# Zea mays LOC100191900 (Glyceraldehyde-3-phosphate dehydrogenase)

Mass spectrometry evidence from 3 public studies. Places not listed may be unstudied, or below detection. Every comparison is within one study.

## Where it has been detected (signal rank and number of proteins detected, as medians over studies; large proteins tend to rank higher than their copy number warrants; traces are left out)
- callus — #220 of 1400 (1 study)
- embryo — #260 of 1700 (1 study)
- leaf — #510 of 1500 (1 study)

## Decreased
- leaves of popcorn inbred line P2 (high nitrogen use efficiency) at V6 stage; low nitrogen (10% N) vs high nitrogen (100% N): 2.1-fold (n=3)
- leaves of popcorn inbred line L80 (low nitrogen use efficiency) at V6 stage; low nitrogen (10% N) vs high nitrogen (100% N): 1.7-fold (n=3)
- leaves of popcorn maize seedlings of the osmotic-sensitive inbred line 1877-3; PEG osmotic stress vs control in sensitive line: 1.8-fold (n=3)